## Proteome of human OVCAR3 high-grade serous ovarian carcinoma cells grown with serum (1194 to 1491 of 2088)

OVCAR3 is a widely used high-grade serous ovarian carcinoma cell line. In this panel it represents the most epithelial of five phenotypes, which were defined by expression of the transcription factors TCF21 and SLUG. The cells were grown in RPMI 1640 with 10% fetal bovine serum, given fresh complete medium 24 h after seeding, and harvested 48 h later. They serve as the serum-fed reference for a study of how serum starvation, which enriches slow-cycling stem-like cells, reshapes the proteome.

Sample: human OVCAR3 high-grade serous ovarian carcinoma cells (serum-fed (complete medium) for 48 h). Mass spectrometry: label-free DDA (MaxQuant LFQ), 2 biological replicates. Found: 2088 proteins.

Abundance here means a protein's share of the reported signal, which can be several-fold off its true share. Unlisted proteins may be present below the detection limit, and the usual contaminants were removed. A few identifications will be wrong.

| Rank | Gene | Description | Amount (ppm) |
| --- | --- | --- | --- |
| 1194 | CORO1C | Coronin-1C | 87 |
| 1195 | APP | Amyloid-beta precursor protein | 87 |
| 1196 | DEK | Protein DEK | 87 |
| 1197 | PKP3 | Plakophilin-3 | 87 |
| 1198 | PURA | Transcriptional activator protein Pur-alpha | 87 |
| 1199 | SARS1 | Serine--tRNA ligase, cytoplasmic | 87 |
| 1200 | METAP1 | Methionine aminopeptidase 1 | 87 |
| 1201 | DDX42 | ATP-dependent RNA helicase DDX42 | 86 |
| 1202 | ZNF185 | Zinc finger protein 185 | 86 |
| 1203 | UBAP2 | Ubiquitin-associated protein 2 | 86 |
| 1204 | NDRG1 | Protein NDRG1 | 86 |
| 1205 | CST3 | Cystatin-C | 86 |
| 1206 | CDK5RAP3 | CDK5 regulatory subunit-associated protein 3 | 86 |
| 1207 | PTGR1 | Prostaglandin reductase 1 | 86 |
| 1208 | CLU | Clusterin | 86 |
| 1209 | MGST1 | Microsomal glutathione S-transferase 1 | 85 |
| 1210 | PPM1G | Protein phosphatase 1G | 85 |
| 1211 | HLA-C | HLA class I histocompatibility antigen, C alpha chain | 85 |
| 1212 | GNPNAT1 | Glucosamine 6-phosphate N-acetyltransferase | 85 |
| 1213 | CHD4 | Chromodomain-helicase-DNA-binding protein 4 | 84 |
| 1214 | ALDH6A1 | Methylmalonate-semialdehyde/malonate-semialdehyde dehydrogenase [acylating], mitochondrial | 84 |
| 1215 | EDC4 | Enhancer of mRNA-decapping protein 4 | 84 |
| 1216 | ATP6V1A | V-type proton ATPase catalytic subunit A | 83 |
| 1217 | SNRPA1 | U2 small nuclear ribonucleoprotein A' | 83 |
| 1218 | ACAA1 | 3-ketoacyl-CoA thiolase, peroxisomal | 83 |
| 1219 | SUCLA2 | Succinate--CoA ligase [ADP-forming] subunit beta, mitochondrial | 83 |
| 1220 | RBM12 | RNA-binding protein 12 | 83 |
| 1221 | TM9SF3 | Transmembrane 9 superfamily member 3 | 83 |
| 1222 | CTPS1 | CTP synthase 1 | 83 |
| 1223 | CCDC86 | Coiled-coil domain-containing protein 86 | 83 |
| 1224 | LONP1 | Lon protease homolog, mitochondrial | 82 |
| 1225 | NCSTN | Nicastrin | 82 |
| 1226 | RAB10 | Ras-related protein Rab-10 | 82 |
| 1227 | LPP | Lipoma-preferred partner | 82 |
| 1228 | SF3B3 | Splicing factor 3B subunit 3 | 82 |
| 1229 | SNCG | Gamma-synuclein | 82 |
| 1230 | LAS1L | Ribosomal biogenesis protein LAS1L | 82 |
| 1231 | SEC11A | Signal peptidase complex catalytic subunit SEC11A | 82 |
| 1232 | PCMT1 | Protein-L-isoaspartate(D-aspartate) O-methyltransferase | 81 |
| 1233 | YTHDF3 | YTH domain-containing family protein 3 | 80 |
| 1234 | NDUFV1 | NADH dehydrogenase [ubiquinone] flavoprotein 1, mitochondrial | 80 |
| 1235 | TSTD1 | Thiosulfate:glutathione sulfurtransferase | 80 |
| 1236 | NHSL3 | NHS-like protein 3 | 80 |
| 1237 | EIF2AK2 | Interferon-induced, double-stranded RNA-activated protein kinase | 80 |
| 1238 | PSMD3 | 26S proteasome non-ATPase regulatory subunit 3 | 80 |
| 1239 | NUDT5 | ADP-sugar pyrophosphatase | 80 |
| 1240 | WDR77 | Methylosome protein WDR77 | 80 |
| 1241 | USO1 | General vesicular transport factor p115 | 80 |
| 1242 | PPP1R14B/LIMK2 | Protein phosphatase 1 regulatory subunit 14B | 80 |
| 1243 | RALA | Ras-related protein Ral-A | 80 |
| 1244 | TK1 | Thymidine kinase, cytosolic | 80 |
| 1245 | TCERG1 | Transcription elongation regulator 1 | 80 |
| 1246 | NOLC1 | Nucleolar and coiled-body phosphoprotein 1 | 80 |
| 1247 | OGDH | 2-oxoglutarate dehydrogenase complex component E1 | 80 |
| 1248 | PRRC2A | Protein PRRC2A | 80 |
| 1249 | RAB18 | Ras-related protein Rab-18 | 80 |
| 1250 | DCBLD2 | Discoidin, CUB and LCCL domain-containing protein 2 | 79 |
| 1251 | TNPO1 | Transportin-1 | 79 |
| 1252 | RBM17 | Splicing factor 45 | 79 |
| 1253 | ETF1 | Eukaryotic peptide chain release factor subunit 1 | 79 |
| 1254 | SMARCA5 | SWI/SNF-related matrix-associated actin-dependent regulator of chromatin subfamily A member 5 | 79 |
| 1255 | GADD45GIP1 | Large ribosomal subunit protein mL64 | 79 |
| 1256 | FAM83H | Protein FAM83H | 79 |
| 1257 | SRI | Sorcin | 78 |
| 1258 | ATL3 | Atlastin-3 | 78 |
| 1259 | TSC22D1 | TSC22 domain family protein 1 | 78 |
| 1260 | EHD1 | EH domain-containing protein 1 | 77 |
| 1261 | YARS1 | Tyrosine--tRNA ligase, cytoplasmic | 77 |
| 1262 | CLPP | ATP-dependent Clp protease proteolytic subunit, mitochondrial | 77 |
| 1263 | ISY1 | Pre-mRNA-splicing factor ISY1 homolog | 77 |
| 1264 | AK3 | GTP:AMP phosphotransferase AK3, mitochondrial | 77 |
| 1265 | ZC3H15 | Zinc finger CCCH domain-containing protein 15 | 77 |
| 1266 | ARFIP2 | Arfaptin-2 | 77 |
| 1267 | MCCC2 | Methylcrotonoyl-CoA carboxylase beta chain, mitochondrial | 77 |
| 1268 | HAT1 | Histone acetyltransferase type B catalytic subunit | 77 |
| 1269 | LRATD2 | Protein LRATD2 | 77 |
| 1270 | PFN2 | Profilin-2 | 77 |
| 1271 | LIN7C | Protein lin-7 homolog C | 76 |
| 1272 | RTF1 | RNA polymerase-associated protein RTF1 homolog | 76 |
| 1273 | FMR1 | Fragile X messenger ribonucleoprotein 1 | 76 |
| 1274 | DNM1L | Dynamin-1-like protein | 76 |
| 1275 | ZNF598 | E3 ubiquitin-protein ligase ZNF598 | 76 |
| 1276 | DBT | Lipoamide acyltransferase component of branched-chain alpha-keto acid dehydrogenase complex, mitochondrial | 76 |
| 1277 | SRRM1 | Serine/arginine repetitive matrix protein 1 | 76 |
| 1278 | ABCE1 | ATP-binding cassette sub-family E member 1 | 75 |
| 1279 | COPZ1 | Coatomer subunit zeta-1 | 75 |
| 1280 | DENR | Density-regulated protein | 75 |
| 1281 | ABHD10 | Palmitoyl-protein thioesterase ABHD10, mitochondrial | 75 |
| 1282 | NIPSNAP2 | Protein NipSnap homolog 2 | 75 |
| 1283 | MRPL47 | Large ribosomal subunit protein uL29m | 75 |
| 1284 | SMARCC1 | SWI/SNF complex subunit SMARCC1 | 75 |
| 1285 | TJP2 | Tight junction protein 2 | 75 |
| 1286 | TACC2 | Transforming acidic coiled-coil-containing protein 2 | 74 |
| 1287 | SLC16A1 | Monocarboxylate transporter 1 | 74 |
| 1288 | AK1 | Adenylate kinase isoenzyme 1 | 74 |
| 1289 | MRPL53 | Large ribosomal subunit protein mL53 | 74 |
| 1290 | BCL2L1 | Bcl-2-like protein 1 | 74 |
| 1291 | TBL3 | Transducin beta-like protein 3 | 73 |
| 1292 | LUC7L2 | Putative RNA-binding protein Luc7-like 2 | 73 |
| 1293 | LRRFIP1 | Leucine-rich repeat flightless-interacting protein 1 | 73 |
| 1294 | BRIX1 | Ribosome biogenesis protein BRX1 homolog | 73 |
| 1295 | COX7A2L | Cytochrome c oxidase subunit 7A2-like, mitochondrial | 73 |
| 1296 | NDUFAF3 | NADH dehydrogenase [ubiquinone] 1 alpha subcomplex assembly factor 3 | 73 |
| 1297 | NOMO2/NOMO3 | BOS complex subunit NOMO2 | 73 |
| 1298 | TMX1 | Thioredoxin-related transmembrane protein 1 | 72 |
| 1299 | TMED7 | Transmembrane emp24 domain-containing protein 7 | 72 |
| 1300 | SHTN1 | Shootin-1 | 72 |
| 1301 | MACROH2A2 | Core histone macro-H2A.2 | 72 |
| 1302 | GDI1 | Rab GDP dissociation inhibitor alpha | 72 |
| 1303 | EMD | Emerin | 72 |
| 1304 | COMT | Catechol O-methyltransferase | 72 |
| 1305 | HDLBP | Vigilin | 72 |
| 1306 | RNF2 | E3 ubiquitin-protein ligase RING2 | 71 |
| 1307 | ACSL3 | Fatty acid CoA ligase Acsl3 | 71 |
| 1308 | APEH | Acylamino-acid-releasing enzyme | 71 |
| 1309 | PGRMC2 | Membrane-associated progesterone receptor component 2 | 71 |
| 1310 | GLDC | Glycine dehydrogenase (decarboxylating), mitochondrial | 71 |
| 1311 | LUC7L3 | Luc7-like protein 3 | 71 |
| 1312 | COX20 | Cytochrome c oxidase assembly protein COX20, mitochondrial | 71 |
| 1313 | MAGOHB | Protein mago nashi homolog 2 | 71 |
| 1314 | LMAN2 | Vesicular integral-membrane protein VIP36 | 71 |
| 1315 | BCAM | Basal cell adhesion molecule | 70 |
| 1316 | UBXN1 | UBX domain-containing protein 1 | 70 |
| 1317 | ADAR | Double-stranded RNA-specific adenosine deaminase | 70 |
| 1318 | RAD21 | Double-strand-break repair protein rad21 homolog | 70 |
| 1319 | SRP72 | Signal recognition particle subunit SRP72 | 70 |
| 1320 | MRPL15 | Large ribosomal subunit protein uL15m | 70 |
| 1321 | RRM2 | Ribonucleoside-diphosphate reductase subunit M2 | 70 |
| 1322 | PTRHD1 | Putative peptidyl-tRNA hydrolase PTRHD1 | 70 |
| 1323 | SH3BGRL | Adapter SH3BGRL | 70 |
| 1324 | SEC24B | Protein transport protein Sec24B | 70 |
| 1325 | GOSR1 | Golgi SNAP receptor complex member 1 | 70 |
| 1326 | CPT2 | Carnitine O-palmitoyltransferase 2, mitochondrial | 69 |
| 1327 | IRF2BP1 | Interferon regulatory factor 2-binding protein 1 | 69 |
| 1328 | ALDH3A2 | Aldehyde dehydrogenase family 3 member A2 | 69 |
| 1329 | H3BN98 | 40S ribosomal protein S15a | 69 |
| 1330 | LARP4 | La-related protein 4 | 69 |
| 1331 | RIDA | 2-iminobutanoate/2-iminopropanoate deaminase | 69 |
| 1332 | NIBAN2 | Protein Niban 2 | 69 |
| 1333 | AP2A1 | AP-2 complex subunit alpha-1 | 69 |
| 1334 | TACSTD2 | Tumor-associated calcium signal transducer 2 | 69 |
| 1335 | KARS1 | Lysine--tRNA ligase | 69 |
| 1336 | NUP98 | Nuclear pore complex protein Nup98-Nup96 | 69 |
| 1337 | CDH1 | Cadherin-1 | 68 |
| 1338 | EIF3C/EIF3CL | Eukaryotic translation initiation factor 3 subunit C | 68 |
| 1339 | CTSA | Lysosomal protective protein | 68 |
| 1340 | PLOD1 | Procollagen-lysine,2-oxoglutarate 5-dioxygenase 1 | 68 |
| 1341 | RPA2 | Replication protein A 32 kDa subunit | 67 |
| 1342 | SNRPD1 | Small nuclear ribonucleoprotein Sm D1 | 67 |
| 1343 | KLC1 | Kinesin light chain 1 | 67 |
| 1344 | PSAT1 | Phosphoserine aminotransferase | 67 |
| 1345 | MOB1B/MOB1A | MOB kinase activator 1B | 67 |
| 1346 | SOX2 | Transcription factor SOX-2 | 67 |
| 1347 | MYO1B | Unconventional myosin-Ib | 66 |
| 1348 | K7EQZ3 | Kunitz-type protease inhibitor 2 | 66 |
| 1349 | MRPL3 | Large ribosomal subunit protein uL3m | 66 |
| 1350 | STIM1 | Stromal interaction molecule 1 | 66 |
| 1351 | GID8 | Glucose-induced degradation protein 8 homolog | 66 |
| 1352 | NELFA | Negative elongation factor A | 66 |
| 1353 | SEC23B | Protein transport protein Sec23B | 66 |
| 1354 | HIBADH | 3-hydroxyisobutyrate dehydrogenase, mitochondrial | 66 |
| 1355 | CP | Ceruloplasmin | 66 |
| 1356 | ITGAV | Integrin alpha-V | 66 |
| 1357 | PAK4 | Serine/threonine-protein kinase PAK 4 | 66 |
| 1358 | SUPT6H | Transcription elongation factor SPT6 | 66 |
| 1359 | MRPS2 | Small ribosomal subunit protein uS2m | 66 |
| 1360 | ALCAM | CD166 antigen | 65 |
| 1361 | TMEM11 | Transmembrane protein 11, mitochondrial | 65 |
| 1362 | RNPEP | Aminopeptidase B | 65 |
| 1363 | AGMAT | Guanidino acid hydrolase, mitochondrial | 65 |
| 1364 | PSMB3 | Proteasome subunit beta type-3 | 65 |
| 1365 | DAP3 | Small ribosomal subunit protein mS29 | 65 |
| 1366 | NAT10 | RNA cytidine acetyltransferase | 65 |
| 1367 | MYG1 | MYG1 exonuclease | 65 |
| 1368 | FAM3C | Protein FAM3C | 65 |
| 1369 | ZC3H14 | Zinc finger CCCH domain-containing protein 14 | 64 |
| 1370 | COX6C | Cytochrome c oxidase subunit 6C | 64 |
| 1371 | SCAMP3 | Secretory carrier-associated membrane protein 3 | 64 |
| 1372 | PIGS | GPI-anchor transamidase component PIGS | 64 |
| 1373 | PRXL2A | Peroxiredoxin-like 2A | 63 |
| 1374 | CLIP1 | CAP-Gly domain-containing linker protein 1 | 63 |
| 1375 | MYEF2 | Myelin expression factor 2 | 63 |
| 1376 | ITGB6 | Integrin beta-6 | 63 |
| 1377 | HUWE1 | E3 ubiquitin-protein ligase HUWE1 | 63 |
| 1378 | SMC3 | Structural maintenance of chromosomes protein 3 | 63 |
| 1379 | DNTTIP2 | Deoxynucleotidyltransferase terminal-interacting protein 2 | 63 |
| 1380 | GNS | N-acetylglucosamine-6-sulfatase | 63 |
| 1381 | TSN | Translin | 63 |
| 1382 | EIF1AD | Probable RNA-binding protein EIF1AD | 63 |
| 1383 | NOC2L | Nucleolar complex protein 2 homolog | 62 |
| 1384 | PALM | Paralemmin-1 | 62 |
| 1385 | HMG20A | High mobility group protein 20A | 62 |
| 1386 | MMS19 | MMS19 nucleotide excision repair protein homolog | 62 |
| 1387 | MTHFD2 | Bifunctional methylenetetrahydrofolate dehydrogenase/cyclohydrolase, mitochondrial | 62 |
| 1388 | TUBG1/TUBG2 | Tubulin gamma-1 chain | 62 |
| 1389 | HPRT1 | Hypoxanthine-guanine phosphoribosyltransferase | 62 |
| 1390 | EPS8L2 | Epidermal growth factor receptor kinase substrate 8-like protein 2 | 62 |
| 1391 | SCFD1 | Sec1 family domain-containing protein 1 | 62 |
| 1392 | LEO1 | RNA polymerase-associated protein LEO1 | 62 |
| 1393 | GLS | Glutaminase kidney isoform, mitochondrial | 62 |
| 1394 | HEBP2 | Heme-binding protein 2 | 62 |
| 1395 | MFAP1 | Microfibrillar-associated protein 1 | 62 |
| 1396 | BCAT2 | Branched-chain-amino-acid aminotransferase, mitochondrial | 62 |
| 1397 | GRHPR | Glyoxylate reductase/hydroxypyruvate reductase | 61 |
| 1398 | NDUFA7 | NADH dehydrogenase [ubiquinone] 1 alpha subcomplex subunit 7 | 61 |
| 1399 | EEF1E1 | Eukaryotic translation elongation factor 1 epsilon-1 | 61 |
| 1400 | PTPN1 | Tyrosine-protein phosphatase non-receptor type 1 | 61 |
| 1401 | NDUFS1 | NADH-ubiquinone oxidoreductase 75 kDa subunit, mitochondrial | 61 |
| 1402 | POMP | Proteasome maturation protein | 61 |
| 1403 | CCDC51 | Mitochondrial potassium channel | 61 |
| 1404 | PNPT1 | Polyribonucleotide nucleotidyltransferase 1, mitochondrial | 61 |
| 1405 | MTX2 | Metaxin-2 | 61 |
| 1406 | FARSB | Phenylalanine--tRNA ligase beta subunit | 61 |
| 1407 | DNASE2 | Deoxyribonuclease-2-alpha | 61 |
| 1408 | NCBP2 | Nuclear cap-binding protein subunit 2 | 61 |
| 1409 | GNA13 | Guanine nucleotide-binding protein subunit alpha-13 | 61 |
| 1410 | BOD1L1 | Biorientation of chromosomes in cell division protein 1-like 1 | 61 |
| 1411 | IGBP1 | Immunoglobulin-binding protein 1 | 60 |
| 1412 | RRP8 | Ribosomal RNA-processing protein 8 | 60 |
| 1413 | LSM2 | U6 snRNA-associated Sm-like protein LSm2 | 60 |
| 1414 | POLE3 | DNA polymerase epsilon subunit 3 | 60 |
| 1415 | TM9SF4 | Transmembrane 9 superfamily member 4 | 60 |
| 1416 | NUP107 | Nuclear pore complex protein Nup107 | 60 |
| 1417 | TOR1AIP1 | Torsin-1A-interacting protein 1 | 60 |
| 1418 | SCAMP1 | Secretory carrier-associated membrane protein 1 | 60 |
| 1419 | POLR2H | DNA-directed RNA polymerases I, II, and III subunit RPABC3 | 60 |
| 1420 | H2AC21 | Histone H2A type 2-B | 60 |
| 1421 | CAPG | Macrophage-capping protein | 60 |
| 1422 | COPS6 | COP9 signalosome complex subunit 6 | 60 |
| 1423 | RANGAP1 | Ran GTPase-activating protein 1 | 60 |
| 1424 | SNX2 | Sorting nexin-2 | 60 |
| 1425 | TPD52L1 | Tumor protein D53 | 59 |
| 1426 | LEMD3 | Inner nuclear membrane protein Man1 | 59 |
| 1427 | ITGB5 | Integrin beta-5 | 59 |
| 1428 | TSNAX | Translin-associated protein X | 59 |
| 1429 | WBP11 | WW domain-binding protein 11 | 58 |
| 1430 | UTP14A | U3 small nucleolar RNA-associated protein 14 homolog A | 58 |
| 1431 | ARFGAP2 | ADP-ribosylation factor GTPase-activating protein 2 | 58 |
| 1432 | TBL1XR1 | F-box-like/WD repeat-containing protein TBL1XR1 | 58 |
| 1433 | STK26 | Serine/threonine-protein kinase 26 | 58 |
| 1434 | SMU1 | WD40 repeat-containing protein SMU1 | 58 |
| 1435 | ATP5MG | ATP synthase F(0) complex subunit g, mitochondrial | 58 |
| 1436 | EML4 | Echinoderm microtubule-associated protein-like 4 | 57 |
| 1437 | RPA1 | Replication protein A 70 kDa DNA-binding subunit | 57 |
| 1438 | TRA2A | Transformer-2 protein homolog alpha | 57 |
| 1439 | ATP6V1B2 | V-type proton ATPase subunit B, brain isoform | 57 |
| 1440 | PSMD11 | 26S proteasome non-ATPase regulatory subunit 11 | 57 |
| 1441 | L1CAM | Neural cell adhesion molecule L1 | 57 |
| 1442 | CHMP1B | Charged multivesicular body protein 1b | 57 |
| 1443 | ASPH | Aspartyl/asparaginyl beta-hydroxylase | 57 |
| 1444 | EHD4 | EH domain-containing protein 4 | 56 |
| 1445 | MPRIP | Myosin phosphatase Rho-interacting protein | 56 |
| 1446 | LYPLA1 | Acyl-protein thioesterase 1 | 56 |
| 1447 | UTP18 | U3 small nucleolar RNA-associated protein 18 homolog | 56 |
| 1448 | PLCH1 | 1-phosphatidylinositol 4,5-bisphosphate phosphodiesterase eta-1 | 56 |
| 1449 | PDCD10 | Programmed cell death protein 10 | 56 |
| 1450 | DDX27 | Probable ATP-dependent RNA helicase DDX27 | 56 |
| 1451 | PTK2 | Focal adhesion kinase 1 | 56 |
| 1452 | VPS26A | Vacuolar protein sorting-associated protein 26A | 56 |
| 1453 | WDR43 | WD repeat-containing protein 43 | 56 |
| 1454 | SEC16A | Protein transport protein Sec16A | 56 |
| 1455 | IARS1 | Isoleucine--tRNA ligase, cytoplasmic | 56 |
| 1456 | EEA1 | Early endosome antigen 1 | 56 |
| 1457 | SMC2 | Structural maintenance of chromosomes protein 2 | 56 |
| 1458 | PGM1 | Phosphoglucomutase-1 | 56 |
| 1459 | UBTF | Nucleolar transcription factor 1 | 56 |
| 1460 | SLC12A2 | Solute carrier family 12 member 2 | 56 |
| 1461 | ADPGK | ADP-dependent glucokinase | 56 |
| 1462 | NANS | N-acetylneuraminate-9-phosphate synthase | 55 |
| 1463 | PSMD10 | 26S proteasome non-ATPase regulatory subunit 10 | 55 |
| 1464 | CYRIB | CYFIP-related Rac1 interactor B | 55 |
| 1465 | PTCD3 | Small ribosomal subunit protein mS39 | 55 |
| 1466 | HARS1 | Histidine--tRNA ligase, cytoplasmic | 55 |
| 1467 | RPA3 | Replication protein A 14 kDa subunit | 55 |
| 1468 | PGAM5 | Serine/threonine-protein phosphatase PGAM5, mitochondrial | 55 |
| 1469 | SPATS2L | SPATS2-like protein | 54 |
| 1470 | SLPI | Antileukoproteinase | 54 |
| 1471 | IDH2 | Isocitrate dehydrogenase [NADP], mitochondrial | 54 |
| 1472 | KLRG2 | Killer cell lectin-like receptor subfamily G member 2 | 54 |
| 1473 | PPP1R13L | RelA-associated inhibitor | 54 |
| 1474 | CPSF7 | Cleavage and polyadenylation specificity factor subunit 7 | 54 |
| 1475 | PHPT1 | 14 kDa phosphohistidine phosphatase | 53 |
| 1476 | ASRGL1 | Isoaspartyl peptidase/L-asparaginase | 53 |
| 1477 | MRPL17 | Large ribosomal subunit protein bL17m | 53 |
| 1478 | LUC7L | Putative RNA-binding protein Luc7-like 1 | 53 |
| 1479 | ME2 | NAD-dependent malic enzyme, mitochondrial | 53 |
| 1480 | COPS2 | COP9 signalosome complex subunit 2 | 53 |
| 1481 | DTYMK | Thymidylate kinase | 53 |
| 1482 | GALK1 | Galactokinase | 53 |
| 1483 | MBNL1 | Muscleblind-like protein 1 | 53 |
| 1484 | YARS2 | Tyrosine--tRNA ligase, mitochondrial | 53 |
| 1485 | BACC1 | BPTF-associated chromatin complex component 1 | 53 |
| 1486 | PARD6B | Partitioning defective 6 homolog beta | 53 |
| 1487 | POLR1D | DNA-directed RNA polymerases I and III subunit RPAC2 | 53 |
| 1488 | NUP35 | Nucleoporin NUP35 | 53 |
| 1489 | RAB3GAP2 | Rab3 GTPase-activating protein non-catalytic subunit | 53 |
| 1490 | ARF4 | ADP-ribosylation factor 4 | 52 |
| 1491 | SEC22B | Vesicle-trafficking protein SEC22b | 52 |